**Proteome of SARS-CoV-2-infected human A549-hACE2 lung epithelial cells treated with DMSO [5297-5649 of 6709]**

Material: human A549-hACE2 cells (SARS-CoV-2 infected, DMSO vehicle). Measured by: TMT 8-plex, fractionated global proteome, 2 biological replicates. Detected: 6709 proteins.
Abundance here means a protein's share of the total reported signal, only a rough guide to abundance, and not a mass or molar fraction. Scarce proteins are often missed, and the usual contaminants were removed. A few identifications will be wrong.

| Gene | Protein name | Share (ppm) |
| --- | --- | --- |
| HDDC3 | Guanosine-3',5'-bis(diphosphate) 3'-pyrophosphohydrolase MESH1 | 19 |
| TRNAU1AP | tRNA selenocysteine 1-associated protein 1 | 19 |
| NR4A1 | Nuclear receptor subfamily 4immunitygroup A member 1 | 19 |
| UPK1B | Uroplakin-1b | 19 |
| VKORC1 | Vitamin K epoxide reductase complex subunit 1 | 19 |
| FEZ2 | Fasciculation and elongation protein zeta-2 | 19 |
| GOLT1B | Vesicle transport protein GOT1B | 19 |
| VPS37B | Vacuolar protein sorting-associated protein 37B | 19 |
| GGACT | Gamma-glutamylaminecyclotransferase | 19 |
| SYVN1 | E3 ubiquitin-protein ligase synoviolin | 19 |
| SHFL | Shiftless antiviral inhibitor of ribosomal frameshifting protein | 19 |
| HEATR6 | HEAT repeat-containing protein 6 | 19 |
| SF3B5 | Splicing factor 3B subunit 5 | 19 |
| TAB2 | TGF-beta-activated kinase 1 and MAP3K7-binding protein 2 | 19 |
| STX6 | Syntaxin-6 | 19 |
| AS3MT | Arsenite methyltransferase | 19 |
| ZNF217 | Zinc finger protein 217 | 19 |
| DYNC2I2 | Cytoplasmic dynein 2 intermediate chain 2 | 19 |
| MTR | Methionine synthase | 19 |
| MTMR9 | Myotubularin-related protein 9 | 19 |
| SAP30L | Histone deacetylase complex subunit SAP30L | 19 |
| ZFX/ZFY | Zinc finger X-chromosomal protein | 19 |
| SLC12A6 | Solute carrier family 12 member 6 | 19 |
| SMAD5/SMAD1 | Mothers against decapentaplegic homolog 5 | 19 |
| PIAS1 | E3 SUMO-protein ligase PIAS1 | 19 |
| WRAP53 | Telomerase Cajal body protein 1 | 19 |
| MSMO1 | Methylsterol monooxygenase 1 | 19 |
| TLK1 | Serine/threonine-protein kinase tousled-like 1 | 19 |
| PPP2R2D | Serine/threonine-protein phosphatase 2A 55 kDa regulatory subunit B delta isoform | 19 |
| MAX | Protein max | 19 |
| GPR89B/GPR89A | Golgi pH regulator B | 19 |
| SPPL2A | Signal peptide peptidase-like 2A | 19 |
| EDRF1 | Erythroid differentiation-related factor 1 | 19 |
| UXT | Protein UXT | 19 |
| LIN54 | Protein lin-54 homolog | 19 |
| PXMP4 | Peroxisomal membrane protein 4 | 19 |
| ALDOB | Fructose-bisphosphate aldolase B | 19 |
| LRRC8C | Volume-regulated anion channel subunit LRRC8C | 19 |
| ANKRD54 | Ankyrin repeat domain-containing protein 54 | 19 |
| SYNC | Syncoilin | 19 |
| APC | Adenomatous polyposis coli protein | 19 |
| EMC9 | ER membrane protein complex subunit 9 | 19 |
| HUS1 | Checkpoint protein HUS1 | 19 |
| ZNF830 | Zinc finger protein 830 | 19 |
| KCT2 | Keratinocyte-associated transmembrane protein 2 | 19 |
| ZFHX3 | Zinc finger homeobox protein 3 | 19 |
| BLTP2 | Bridge-like lipid transfer protein family member 2 | 19 |
| TBCK | TBC domain-containing protein kinase-like protein | 19 |
| KCMF1 | E3 ubiquitin-protein ligase KCMF1 | 19 |
| MTNAP1 | Mitochondrial nucleoid-associated protein 1 | 19 |
| TBL1X | F-box-like/WD repeat-containing protein TBL1X | 19 |
| NDUFB8 | NADH dehydrogenase [ubiquinone] 1 beta subcomplex subunit 8, mitochondrial | 19 |
| DNAJC30 | DnaJ homolog subfamily C member 30, mitochondrial | 19 |
| LRP5 | Low-density lipoprotein receptor-related protein 5 | 19 |
| NEBL | Nebulette | 19 |
| ARSA | Arylsulfatase A | 19 |
| CLEC3B | Tetranectin | 19 |
| RASSF7 | Ras association domain-containing protein 7 | 19 |
| CELSR1 | Cadherin EGF LAG seven-pass G-type receptor 1 | 19 |
| GTPBP1 | GTP-binding protein 1 | 19 |
| MB21D2 | Nucleotidyltransferase MB21D2 | 19 |
| SNAPC4 | snRNA-activating protein complex subunit 4 | 19 |
| VPS72 | Vacuolar protein sorting-associated protein 72 homolog | 19 |
| ULBP2/RAET1L/RAET1G | UL16-binding protein 2 | 19 |
| WASHC2A | WASH complex subunit 2A | 19 |
| CNPY4 | Protein canopy homolog 4 | 19 |
| UBN1 | Ubinuclein-1 | 19 |
| SEC14L4/SEC14L6 | SEC14-like protein 4 | 19 |
| LYRM4 | LYR motif-containing protein 4 | 19 |
| SERINC1 | Serine incorporator 1 | 19 |
| PHF10 | PHD finger protein 10 | 18 |
| RASA2 | Ras GTPase-activating protein 2 | 18 |
| MED15 | Mediator of RNA polymerase II transcription subunit 15 | 18 |
| ELP5 | Elongator complex protein 5 | 18 |
| SMYD3 | Histone-lysine N-methyltransferase SMYD3 | 18 |
| PRCP | Lysosomal Pro-X carboxypeptidase | 18 |
| POLR3C | DNA-directed RNA polymerase III subunit RPC3 | 18 |
| UTP23 | rRNA-processing protein UTP23 homolog | 18 |
| POGLUT2 | Protein O-glucosyltransferase 2 | 18 |
| GSTCD | Glutathione S-transferase C-terminal domain-containing protein | 18 |
| TRAPPC6A | Trafficking protein particle complex subunit 6A | 18 |
| RTTN | Rotatin | 18 |
| YPEL5 | Protein yippee-like 5 | 18 |
| DUSP4 | Dual specificity protein phosphatase 4 | 18 |
| ZDHHC2 | Palmitoyltransferase ZDHHC2 | 18 |
| MAP3K4 | Mitogen-activated protein kinase kinase kinase 4 | 18 |
| SELENOT | Thioredoxin reductase-like selenoprotein T | 18 |
| AJUBA | LIM domain-containing protein ajuba | 18 |
| KMT2D | Histone-lysine N-methyltransferase 2D | 18 |
| TRMT2A | tRNA (uracil-5-)-methyltransferase homolog A | 18 |
| SREBF1 | Sterol regulatory element-binding protein 1 | 18 |
| ARL6 | ADP-ribosylation factor-like protein 6 | 18 |
| MAPKAPK3 | MAP kinase-activated protein kinase 3 | 18 |
| ABRAXAS1 | BRCA1-A complex subunit Abraxas 1 | 18 |
| FBXO7 | F-box only protein 7 | 18 |
| SLC16A3 | Monocarboxylate transporter 4 | 18 |
| FAM210A | Protein FAM210A | 18 |
| RTL8C/RTL8A/RTL8B | Retrotransposon Gag-like protein 8C | 18 |
| GRAMD4 | GRAM domain-containing protein 4 | 18 |
| MBP | Myelin basic protein | 18 |
| BET1 | BET1 homolog | 18 |
| SKA3 | Spindle and kinetochore-associated protein 3 | 18 |
| VPS37C | Vacuolar protein sorting-associated protein 37C | 18 |
| TTN | Titin | 18 |
| TREX1 | Three-prime repair exonuclease 1 | 18 |
| RXYLT1 | Ribitol-5-phosphate xylosyltransferase 1 | 18 |
| MRGBP | MRG/MORF4L-binding protein | 18 |
| ALAD | Delta-aminolevulinic acid dehydratase | 18 |
| DTX2 | Probable E3 ubiquitin-protein ligase DTX2 | 18 |
| WLS | Protein wntless homolog | 18 |
| HOOK1 | Protein Hook homolog 1 | 18 |
| MELTF | Melanotransferrin | 18 |
| MYO9A | Unconventional myosin-IXa | 18 |
| KHDRBS3 | KH domain-containing, RNA-binding, signal transduction-associated protein 3 | 18 |
| VMA22 | Vacuolar ATPase assembly protein VMA22 | 18 |
| TCF12 | Transcription factor 12 | 18 |
| MRPL33 | Large ribosomal subunit protein bL33m | 18 |
| STK11IP | Serine/threonine-protein kinase 11-interacting protein | 18 |
| CIC | Protein capicua homolog | 18 |
| GALT | Galactose-1-phosphate uridylyltransferase | 18 |
| DCAF10 | DDB1- and CUL4-associated factor 10 | 18 |
| TMEM9 | Proton-transporting V-type ATPase complex assembly regulator TMEM9 | 18 |
| ROMO1 | Reactive oxygen species modulator 1 | 18 |
| IQSEC2 | IQ motif and SEC7 domain-containing protein 2 | 18 |
| TMEM104 | Transmembrane protein 104 | 18 |
| ALG13 | UDP-N-acetylglucosamine transferase subunit ALG13 | 17 |
| RNF141 | RING finger protein 141 | 17 |
| NHS | Actin remodeling regulator NHS | 17 |
| NDUFC1 | NADH dehydrogenase [ubiquinone] 1 subunit C1, mitochondrial | 17 |
| DTWD1 | tRNA-uridine aminocarboxypropyltransferase 1 | 17 |
| POLE4 | DNA polymerase epsilon subunit 4 | 17 |
| BCL10 | B-cell lymphoma/leukemia 10 | 17 |
| BLOC1S1 | Biogenesis of lysosome-related organelles complex 1 subunit 1 | 17 |
| FZD6 | Frizzled-6 | 17 |
| RFTN1 | Raftlin | 17 |
| MTHFR | Methylenetetrahydrofolate reductase (NADPH) | 17 |
| SMARCAL1 | SWI/SNF-related matrix-associated actin-dependent regulator of chromatin subfamily A-like protein 1 | 17 |
| WDR37 | WD repeat-containing protein 37 | 17 |
| CASP4 | Caspase-4 | 17 |
| UBP1 | Upstream-binding protein 1 | 17 |
| SYNE1 | Nesprin-1 | 17 |
| WDR91 | WD repeat-containing protein 91 | 17 |
| SEC61G | Protein transport protein Sec61 subunit gamma | 17 |
| DNAJC25 | DnaJ homolog subfamily C member 25 | 17 |
| TGFBR2 | TGF-beta receptor type-2 | 17 |
| MICA | MHC class I polypeptide-related sequence A | 17 |
| PTPMT1 | Phosphatidylglycerophosphatase and protein-tyrosine phosphatase 1 | 17 |
| CYB5R4 | Cytochrome b5 reductase 4 | 17 |
| GPR108 | Protein GPR108 | 17 |
| POGK | Pogo transposable element with KRAB domain | 17 |
| ZBTB8OS | Protein archease | 17 |
| NARS |  | 17 |
| INPP4A | Inositol polyphosphate-4-phosphatase type I A | 17 |
| RBL1 | Retinoblastoma-like protein 1 | 17 |
| MXRA7 | Matrix-remodeling-associated protein 7 | 17 |
| RAD9A | Cell cycle checkpoint control protein RAD9A | 17 |
| THAP12 | 52 kDa repressor of the inhibitor of the protein kinase | 17 |
| ALG6 | Dolichyl pyrophosphate Man9GlcNAc2 alpha-1,3-glucosyltransferase | 17 |
| WDSUB1 | WD repeat, SAM and U-box domain-containing protein 1 | 17 |
| INTS4 | Integrator complex subunit 4 | 17 |
| CPLANE1 | Ciliogenesis and planar polarity effector 1 | 17 |
| MTSS2 | Protein MTSS 2 | 17 |
| TMUB1 | Transmembrane and ubiquitin-like domain-containing protein 1 | 17 |
| FAIM | Fas apoptotic inhibitory molecule 1 | 17 |
| SERPINE1 | Plasminogen activator inhibitor 1 | 17 |
| SDHC | Succinate dehydrogenase cytochrome b560 subunit, mitochondrial | 17 |
| TTL | Tubulin--tyrosine ligase | 17 |
| INSL4 | Early placenta insulin-like peptide | 17 |
| MIS12 | Protein MIS12 homolog | 17 |
| TNFRSF10A | Tumor necrosis factor receptor superfamily member 10A | 17 |
| SNX14 | Sorting nexin-14 | 17 |
| PPP1R35 | Protein phosphatase 1 regulatory subunit 35 | 17 |
| TGFBR1 | TGF-beta receptor type-1 | 17 |
| BDH1 | D-beta-hydroxybutyrate dehydrogenase, mitochondrial | 17 |
| COA1 | Cytochrome c oxidase assembly factor 1 homolog | 17 |
| TNFAIP1/KCTD13 | BTB/POZ domain-containing adapter for CUL3-mediated RhoA degradation protein 2 | 17 |
| TIMP1 | Metalloproteinase inhibitor 1 | 17 |
| ATG2A | Autophagy-related protein 2 homolog A | 17 |
| GDA | Guanine deaminase | 17 |
| DNTTIP1 | Deoxynucleotidyltransferase terminal-interacting protein 1 | 17 |
| MCEE | Methylmalonyl-CoA epimerase, mitochondrial | 17 |
| NISCH | Nischarin | 17 |
| NSUN6 | tRNA (cytosine(72)-C(5))-methyltransferase NSUN6 | 17 |
| ACD | Adrenocortical dysplasia protein homolog | 17 |
| PJA2 | E3 ubiquitin-protein ligase Praja-2 | 17 |
| NAGPA | N-acetylglucosamine-1-phosphodiester alpha-N-acetylglucosaminidase | 17 |
| OTUD5 | OTU domain-containing protein 5 | 17 |
| SNAP25 | Synaptosomal-associated protein 25 | 17 |
| SNX24 | Sorting nexin-24 | 17 |
| COBLL1 | Cordon-bleu protein-like 1 | 16 |
| UBXN2A | UBX domain-containing protein 2A | 16 |
| TMEM59 | Transmembrane protein 59 | 16 |
| USF1 | Upstream stimulatory factor 1 | 16 |
| CCND3 | G1/S-specific cyclin-D3 | 16 |
| RECQL5 | ATP-dependent DNA helicase Q5 | 16 |
| NUF2 | Kinetochore protein Nuf2 | 16 |
| RNF130 | E3 ubiquitin-protein ligase RNF130 | 16 |
| MPLKIP | M-phase-specific PLK1-interacting protein | 16 |
| SURF2 | Surfeit locus protein 2 | 16 |
| ALKBH2 | DNA oxidative demethylase ALKBH2 | 16 |
| NCK2 | Cytoplasmic protein NCK2 | 16 |
| TECPR2 | Tectonin beta-propeller repeat-containing protein 2 | 16 |
| KAT8 | Histone acetyltransferase KAT8 | 16 |
| MRPL54 | Large ribosomal subunit protein mL54 | 16 |
| RNF10 | E3 ubiquitin-protein ligase RNF10 | 16 |
| PHF20L1 | PHD finger protein 20-like protein 1 | 16 |
| PLPP6 | Polyisoprenoid diphosphate/phosphate phosphohydrolase PLPP6 | 16 |
| SLC67A1 | Solute carrier family 67 member A1 | 16 |
| GSDMD | Gasdermin-D | 16 |
| DENND1A | DENN domain-containing protein 1A | 16 |
| MEGF9 | Multiple epidermal growth factor-like domains protein 9 | 16 |
| UBE2G2 | Ubiquitin-conjugating enzyme E2 G2 | 16 |
| SAT2 | Thialysine N-epsilon-acetyltransferase | 16 |
| ZNF428 | Zinc finger protein 428 | 16 |
| SPIN1 | Spindlin-1 | 16 |
| IFT22 | Intraflagellar transport protein 22 homolog | 16 |
| FCGBP | IgGFc-binding protein | 16 |
| MOCOS | Molybdenum cofactor sulfurase | 16 |
| PAXIP1 | PAX-interacting protein 1 | 16 |
| SACS | Sacsin | 16 |
| ISCA1 | Iron-sulfur cluster assembly 1 homolog, mitochondrial | 16 |
| GXYLT1 | Glucoside xylosyltransferase 1 | 16 |
| CDKN1B | Cyclin-dependent kinase inhibitor 1B | 16 |
| NHEJ1 | Non-homologous end-joining factor 1 | 16 |
| UXS1 | UDP-glucuronic acid decarboxylase 1 | 16 |
| FMC1 | Protein FMC1 homolog | 16 |
| ARLN | Sarcoplasmic/endoplasmic reticulum calcium ATPase regulator ARLN | 16 |
| FAM133B/FAM133A | Protein FAM133B | 16 |
| HTRA1 | Serine protease HTRA1 | 16 |
| GTF2H4 | General transcription factor IIH subunit 4 | 16 |
| PHC3 | Polyhomeotic-like protein 3 | 16 |
| TBC1D22A | TBC1 domain family member 22A | 16 |
| IFT172 | Intraflagellar transport protein 172 homolog | 16 |
| POP7 | Ribonuclease P protein subunit p20 | 16 |
| DIAPH3 | Protein diaphanous homolog 3 | 16 |
| NCAPH2 | Condensin-2 complex subunit H2 | 16 |
| TK2 | Thymidine kinase 2, mitochondrial | 16 |
| SRR | Serine racemase | 16 |
| ANKRD46 | Ankyrin repeat domain-containing protein 46 | 16 |
| RNF25 | E3 ubiquitin-protein ligase RNF25 | 16 |
| RAD51 | DNA repair protein RAD51 homolog 1 | 16 |
| MNT | Max-binding protein MNT | 16 |
| ELF1 | ETS-related transcription factor Elf-1 | 16 |
| MED8 | Mediator of RNA polymerase II transcription subunit 8 | 16 |
| FGD4 | FYVE, RhoGEF and PH domain-containing protein 4 | 16 |
| RRAGA/RRAGB | Ras-related GTP-binding protein A | 16 |
| WDR47 | WD repeat-containing protein 47 | 16 |
| DTWD2 | tRNA-uridine aminocarboxypropyltransferase 2 | 16 |
| NRSN2 | Neurensin-2 | 15 |
| MON1B | Vacuolar fusion protein MON1 homolog B | 15 |
| NRM | Nurim | 15 |
| DPYSL4 | Dihydropyrimidinase-related protein 4 | 15 |
| LSM14B | Protein LSM14 homolog B | 15 |
| PAAT | ATPase PAAT | 15 |
| PDF | Peptide deformylase, mitochondrial | 15 |
| APOBEC3B | DNA dC->dU-editing enzyme APOBEC-3B | 15 |
| ERCC1 | DNA excision repair protein ERCC-1 | 15 |
| CLDN2 | Claudin-2 | 15 |
| DUSP1 | Dual specificity protein phosphatase 1 | 15 |
| SLC30A5 | Proton-coupled zinc antiporter SLC30A5 | 15 |
| NSL1 | Kinetochore-associated protein NSL1 homolog | 15 |
| GBA2 | Non-lysosomal glucosylceramidase | 15 |
| FIBP | Acidic fibroblast growth factor intracellular-binding protein | 15 |
| CMTR2 | Cap-specific mRNA (nucleoside-2'-O-)-methyltransferase 2 | 15 |
| DCTN6 | Dynactin subunit 6 | 15 |
| BANP | Protein BANP | 15 |
| SLC20A1 | Sodium-dependent phosphate transporter 1 | 15 |
| NCOR1 | Nuclear receptor corepressor 1 | 15 |
| TTC17 | Tetratricopeptide repeat protein 17 | 15 |
| TMBIM6 | Bax inhibitor 1 | 15 |
| ZFYVE21 | Zinc finger FYVE domain-containing protein 21 | 15 |
| ACTR5 | Actin-related protein 5 | 15 |
| CENPM | Centromere protein M | 15 |
| ENOSF1 | Mitochondrial enolase superfamily member 1 | 15 |
| NFYB | Nuclear transcription factor Y subunit beta | 15 |
| CST3 | Cystatin-C | 15 |
| R3HDM1 | R3H domain-containing protein 1 | 15 |
| DPYSL3 | Dihydropyrimidinase-related protein 3 | 15 |
| BLTP3A | Bridge-like lipid transfer protein family member 3A | 15 |
| PRKAA2 | 5'-AMP-activated protein kinase catalytic subunit alpha-2 | 15 |
| RCOR3 | REST corepressor 3 | 15 |
| CASC3 | Protein CASC3 | 15 |
| AGGF1 | Angiogenic factor with G patch and FHA domains 1 | 15 |
| ITPKC | Inositol-trisphosphate 3-kinase C | 15 |
| ALG9 | Alpha-1,2-mannosyltransferase ALG9 | 15 |
| ABCC11 | ATP-binding cassette sub-family C member 11 | 15 |
| CCNB1 | G2/mitotic-specific cyclin-B1 | 15 |
| SKA1 | SKA complex subunit 1 | 15 |
| FIGNL1 | Fidgetin-like protein 1 | 15 |
| TUBAL3 | Tubulin alpha chain-like 3 | 15 |
| CLK1 | Dual specificity protein kinase CLK1 | 15 |
| MIEF1 | Mitochondrial ribosome and complex I assembly factor AltMIEF1 | 15 |
| MED31 | Mediator of RNA polymerase II transcription subunit 31 | 15 |
| ESRRA | Steroid hormone receptor ERR1 | 15 |
| RNASEH1 | Ribonuclease H1 | 15 |
| ADCY3 | Adenylate cyclase type 3 | 15 |
| NUDT19 | Acyl-coenzyme A diphosphatase NUDT19 | 15 |
| SEC22A | Vesicle-trafficking protein SEC22a | 15 |
| GID8 | Glucose-induced degradation protein 8 homolog | 15 |
| TTF2 | Transcription termination factor 2 | 15 |
| ALDH1A3 | Retinaldehyde dehydrogenase 3 | 15 |
| MTMR3 | Phosphatidylinositol-3,5-bisphosphate 3-phosphatase MTMR3 | 15 |
| MAPKAP1 | Target of rapamycin complex 2 subunit MAPKAP1 | 15 |
| RNF121 | E3 ubiquitin ligase RNF121 | 15 |
| ZNF618 | Zinc finger protein 618 | 15 |
| GPN1 | GPN-loop GTPase 1 | 15 |
| NUP42 | Nucleoporin NUP42 | 15 |
| ARL15 | ADP-ribosylation factor-like protein 15 | 15 |
| TIMM22 | Mitochondrial import inner membrane translocase subunit Tim22 | 15 |
| SYP | Synaptophysin | 15 |
| NUDT16 | U8 snoRNA-decapping enzyme | 15 |
| TSC2 | Tuberin | 15 |
| TYW1B/TYW1 | S-adenosyl-L-methionine-dependent tRNA 4-demethylwyosine synthase TYW1B | 15 |
| SLC39A6 | Zinc transporter ZIP6 | 15 |
| TFAP2D | Transcription factor AP-2-delta | 15 |
| FAM3A | Protein FAM3A | 15 |
| FKRP | Ribitol 5-phosphate transferase FKRP | 15 |
| HGSNAT | Heparan-alpha-glucosaminide N-acetyltransferase | 15 |
| TTC13 | Tetratricopeptide repeat protein 13 | 15 |
| SIRT2 | NAD-dependent protein deacetylase sirtuin-2 | 14 |
| PLSCR3 | Phospholipid scramblase 3 | 14 |
| EPB41L5 | Band 4.1-like protein 5 | 14 |
| SORL1 | Sortilin-related receptor | 14 |
| TAF5 | Transcription initiation factor TFIID subunit 5 | 14 |
| TMEM237 | Transmembrane protein 237 | 14 |
| UNC119 | Protein unc-119 homolog A | 14 |
| MCRS1 | Microspherule protein 1 | 14 |
| TSPYL1 | Testis-specific Y-encoded-like protein 1 | 14 |
| NDST1 | Bifunctional heparan sulfate N-deacetylase/N-sulfotransferase 1 | 14 |
| EEF1AKMT4/EEF1AKMT4-ECE2 | EEF1A lysine methyltransferase 4 | 14 |
| KMT2A | Histone-lysine N-methyltransferase 2A | 14 |
| BBS2 | BBSome complex member BBS2 | 14 |
| BLOC1S4 | Biogenesis of lysosome-related organelles complex 1 subunit 4 | 14 |
| UBE2J1 | Ubiquitin-conjugating enzyme E2 J1 | 14 |
| PMS1 | PMS1 protein homolog 1 | 14 |
| MLLT1 | Protein ENL | 14 |
| TOP3B | DNA topoisomerase 3-beta-1 | 14 |
| SLC25A29 | Mitochondrial basic amino acids transporter | 14 |
| CDCA3 | Cell division cycle-associated protein 3 | 14 |
| MED16 | Mediator of RNA polymerase II transcription subunit 16 | 14 |
| CYBA | Cytochrome b-245 light chain | 14 |
| SLC6A6 | Sodium- and chloride-dependent taurine transporter | 14 |
| NSMCE2 | E3 SUMO-protein ligase NSE2 | 14 |
| MCUB | Calcium uniporter regulatory subunit MCUb, mitochondrial | 14 |
| TPGS1 | Tubulin polyglutamylase complex subunit 1 | 14 |
| GGA2 | ADP-ribosylation factor-binding protein GGA2 | 14 |
| DPH3 | Diphthamide biosynthesis protein 3 | 14 |
| ACOX3 | Peroxisomal acyl-coenzyme A oxidase 3 | 14 |
| SLC37A4 | Glucose-6-phosphate exchanger SLC37A4 | 14 |
| YIPF4 | Protein YIPF4 | 14 |
| PHF21A | PHD finger protein 21A | 14 |
| SLC25A40 | Mitochondrial glutathione transporter SLC25A40 | 14 |
| NOP10 | H/ACA ribonucleoprotein complex subunit 3 | 14 |